## Sarcosine (entries 1 to 162 of 325)

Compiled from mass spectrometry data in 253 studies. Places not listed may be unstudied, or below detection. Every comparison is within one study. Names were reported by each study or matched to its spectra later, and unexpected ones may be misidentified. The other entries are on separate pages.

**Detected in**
blood plasma (Homo sapiens) [31 studies]
liver (Mus musculus) [17 studies]
blood serum (Homo sapiens) [13 studies]
blood serum (Mus musculus) [13 studies]
blood plasma (Mus musculus) [12 studies]
urine (Homo sapiens) [10 studies]
feces (Homo sapiens) [8 studies]
gastrocnemius muscle (Mus musculus) [6 studies]
cecal contents (Mus musculus) [6 studies]
liver (Rattus norvegicus) [6 studies]
K562 cells (Homo sapiens) [5 studies]
feces (Mus musculus) [5 studies]
cerebrospinal fluid (Mus musculus) [4 studies]
brain (Mus musculus) [3 studies]
lung (Mus musculus) [3 studies]
blood plasma (Rattus norvegicus) [3 studies]
cultured cells (Saccharomyces cerevisiae) [3 studies]
larva (Danio rerio) [2 studies]
whole body (Drosophila melanogaster) [2 studies]
breast cancer cell lines (Homo sapiens) [2 studies]
kidney cancer cell lines (Homo sapiens) [2 studies]
liver cancer cell lines (Homo sapiens) [2 studies]
prostate cancer cell lines (Homo sapiens) [2 studies]
liver (Homo sapiens) [2 studies]
MDA-MB-231 cells (Homo sapiens) [2 studies]
skeletal muscle (Mus musculus) [2 studies]
small intestine contents (Mus musculus) [2 studies]
kidney (Mus musculus) [2 studies]
urine (Mus musculus) [2 studies]
cecum (Mus musculus) [2 studies]
bone marrow-derived macrophages (Mus musculus) [2 studies]
retina (Mus musculus) [2 studies]
colon contents (Mus musculus) [2 studies]
infected red blood cells (Plasmodium falciparum with Homo sapiens) [2 studies]
feces (microbial community with Homo sapiens) [2 studies]
eggs (Aedes albopictus) [1 study]
blood serum (Bos taurus) [1 study]
blood plasma (Bos taurus) [1 study]
uterine fluid (Bos taurus) [1 study]
skeletal muscle (Bos taurus) [1 study]
root (Brassica napus with Plasmodiophora brassicae) [1 study]
cultured cells (Candida albicans) [1 study]
MDCK cells (Canis lupus familiaris) [1 study]
milk (Capra hircus) [1 study]
mother bulb (Corydalis yanhusuo) [1 study]
son bulb (Corydalis yanhusuo) [1 study]
embryo (Danio rerio) [1 study]
head (Drosophila melanogaster) [1 study]
larva (Drosophila melanogaster) [1 study]
whole body (Drosophila pseudoobscura) [1 study]
whole body (Drosophila sechellia) [1 study]
whole body (Drosophila simulans) [1 study]
fruit (Eriobotrya japonica) [1 study]
cultured cells (Escherichia coli) [1 study]
feces (Felis catus) [1 study]
cultured cells (Fragilariopsis cylindrus) [1 study]
latex (Hevea brasiliensis) [1 study]
autonomic ganglia cancer cell lines (Homo sapiens) [1 study]
biliary tract cancer cell lines (Homo sapiens) [1 study]
bone cancer cell lines (Homo sapiens) [1 study]
central nervous system cancer cell lines (Homo sapiens) [1 study]
endometrium cancer cell lines (Homo sapiens) [1 study]
haematopoietic and lymphoid cancer cell lines (Homo sapiens) [1 study]
large intestine cancer cell lines (Homo sapiens) [1 study]
lung cancer cell lines (Homo sapiens) [1 study]
esophagus cancer cell lines (Homo sapiens) [1 study]
ovary cancer cell lines (Homo sapiens) [1 study]
pancreas cancer cell lines (Homo sapiens) [1 study]
pleura cancer cell lines (Homo sapiens) [1 study]
salivary gland cancer cell lines (Homo sapiens) [1 study]
skin cancer cell lines (Homo sapiens) [1 study]
soft tissue cancer cell lines (Homo sapiens) [1 study]
stomach cancer cell lines (Homo sapiens) [1 study]
thyroid cancer cells (Homo sapiens) [1 study]
upper aerodigestive tract cancer cell lines (Homo sapiens) [1 study]
urinary tract cancer cells (Homo sapiens) [1 study]
melanoma cells (Homo sapiens) [1 study]
induced neurons (Homo sapiens) [1 study]
bone marrow plasma (Homo sapiens) [1 study]
skeletal muscle (Homo sapiens) [1 study]
HepG2 cells (Homo sapiens) [1 study]
B-cell ALL cell lines (Homo sapiens) [1 study]
B-cell lymphoma cell lines (Homo sapiens) [1 study]
CML cell lines (Homo sapiens) [1 study]
Ewing sarcoma cell lines (Homo sapiens) [1 study]
bile duct cancer cell lines (Homo sapiens) [1 study]
chondrosarcoma cell lines (Homo sapiens) [1 study]
colorectal cancer cell lines (Homo sapiens) [1 study]
endometrial cancer cell lines (Homo sapiens) [1 study]
esophageal cancer cell lines (Homo sapiens) [1 study]
glioma cells (Homo sapiens) [1 study]
Burkitt lymphoma cell lines (Homo sapiens) [1 study]
Hodgkin lymphoma cell lines (Homo sapiens) [1 study]
medulloblastoma cell lines (Homo sapiens) [1 study]
melanoma cell lines (Homo sapiens) [1 study]
mesothelioma cell lines (Homo sapiens) [1 study]
neuroblastoma cell lines (Homo sapiens) [1 study]
osteosarcoma cell lines (Homo sapiens) [1 study]
ovarian cancer cell lines (Homo sapiens) [1 study]
pancreatic cancer cell lines (Homo sapiens) [1 study]
skin fibroblasts (Homo sapiens) [1 study]
blood serum (Homo sapiens with Plasmodium falciparum) [1 study]
fibroblasts (Homo sapiens) [1 study]
cerebrospinal fluid (Homo sapiens) [1 study]
jejunum lumen (Homo sapiens) [1 study]
8988T cells (Homo sapiens) [1 study]
melanoma xenograft tumor (Homo sapiens with Mus musculus) [1 study]
saliva (Homo sapiens) [1 study]
blood platelets (Homo sapiens) [1 study]
HT-1080 cells (Homo sapiens) [1 study]
xenograft tumor (Homo sapiens with Mus musculus) [1 study]
midbrain organoids (Homo sapiens) [1 study]
blood (Homo sapiens) [1 study]
BIN-67 cells (Homo sapiens) [1 study]
UOK262 cells (Homo sapiens) [1 study]
multiple myeloma cells (Homo sapiens) [1 study]
esophagus (Homo sapiens) [1 study]
rectal tumor (Homo sapiens) [1 study]
red blood cells (Homo sapiens) [1 study]
KURAMOCHI cells (Homo sapiens) [1 study]
tear fluid (Homo sapiens) [1 study]
skin-derived cells (Homo sapiens) [1 study]
HCC1806 cells (Homo sapiens) [1 study]
Hs 578T cells (Homo sapiens) [1 study]
MCF7 cells (Homo sapiens) [1 study]
MDA-MB-468 cells (Homo sapiens) [1 study]
SUM159PT cells (Homo sapiens) [1 study]
BT-474 cells (Homo sapiens) [1 study]
lymphoblastoid cells (Homo sapiens) [1 study]
T cells (Homo sapiens) [1 study]
MIA PaCa-2 cells (Homo sapiens) [1 study]
iPSC-derived microglia (Homo sapiens) [1 study]
SEM cells (Homo sapiens) [1 study]
natural killer cells (Homo sapiens) [1 study]
IMR-90 cells (Homo sapiens) [1 study]
A-498 cells (Homo sapiens) [1 study]
UMRC-2 cells (Homo sapiens) [1 study]
UMRC-6 cells (Homo sapiens) [1 study]
clear cell renal cell carcinoma (Homo sapiens) [1 study]
kidney (Homo sapiens) [1 study]
neural progenitor cells (Homo sapiens) [1 study]
iPSC-derived neural progenitor cells (Homo sapiens) [1 study]
143B cells (Homo sapiens) [1 study]
143B cells (Homo sapiens with Saccharomyces cerevisiae) [1 study]
NALM-6 cells (Homo sapiens) [1 study]
SEM cells from CNS (Homo sapiens) [1 study]
pupa (Megachile rotundata) [1 study]
brain (Mesocricetus auratus) [1 study]
cecal contents (Mesocricetus auratus) [1 study]
juvenile (Metacarcinus magister) [1 study]
gut (Mus musculus) [1 study]
bone marrow (Mus musculus) [1 study]
hindbrain (Mus musculus) [1 study]
feces (Mus musculus with Clostridia) [1 study]
hypothalamus (Mus musculus) [1 study]
nucleus accumbens (Mus musculus) [1 study]
tumor interstitial fluid (Mus musculus) [1 study]
blood (Mus musculus) [1 study]
kidney cortex (Mus musculus) [1 study]
blood plasma (Mus musculus with Plasmodium chabaudi) [1 study]
podocytes (Mus musculus) [1 study]
CD4+ T cells (Mus musculus) [1 study]